**Rattus norvegicus Mtmr7 – Myotubularin related protein 7**

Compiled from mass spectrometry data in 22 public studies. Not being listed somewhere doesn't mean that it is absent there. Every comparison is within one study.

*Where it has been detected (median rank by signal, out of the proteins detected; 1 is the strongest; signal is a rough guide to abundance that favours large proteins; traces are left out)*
- RCS cells  rank 990 of 3400 (1 study)
- INS-1E cells  rank 2000 of 10000 (1 study)
- INS-1 cells  rank 1700 of 5000 (1 study)
- cerebellar white matter  rank 1700 of 4900 (1 study)
- neurointermediate lobe of pituitary  rank 2300 of 7400 (2 studies, 1800 to 2700)
- trigeminal ganglion  rank 1900 of 4800 (1 study)
- cerebellum molecular layer  rank 2100 of 5100 (1 study)
- PC12 cells  rank 1900 of 3700 (2 studies)
- cultured neuronal cells  rank 2600 of 6300 (1 study)
- cortical neurons  rank 2400 of 4700 (1 study)
- nucleus accumbens  rank 3000 of 5900 (2 studies, 2200 to 3900)
- cerebral cortex  rank 2500 of 3900 (1 study)
- hippocampus  rank 3900 of 8500 (2 studies, 3700 to 4200)
- medial prefrontal cortex  rank 3000 of 4500 (1 study)
- medial amygdala  rank 3000 of 4500 (1 study)
- frontal cortex  rank 3500 of 5800 (2 studies, 3100 to 3800)
- heart primordium  rank 3900 of 7200 (1 study)
- spinal cord  rank 4200 of 6700 (2 studies, 4000 to 4300)
- primitive heart tube  rank 4700 of 7100 (1 study)

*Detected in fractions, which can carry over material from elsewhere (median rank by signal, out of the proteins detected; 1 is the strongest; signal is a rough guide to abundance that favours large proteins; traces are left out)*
- INS-1E cells, cytoplasm  rank 1000 of 6800 (1 study)

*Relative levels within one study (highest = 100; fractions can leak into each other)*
- fractions of INS-1E cells: cytoplasm 100, whole 35, nucleus 3, membranes 3

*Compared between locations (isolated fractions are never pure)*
- cytoplasm vs total lysate, in Rattus norvegicus INS-1E cells: 2.2x higher (n=3)
- membrane fraction vs total lysate, in Rattus norvegicus INS-1E cells: 16x lower (n=3)
- nucleus vs total lysate, in Rattus norvegicus INS-1E cells: 12x lower (n=3)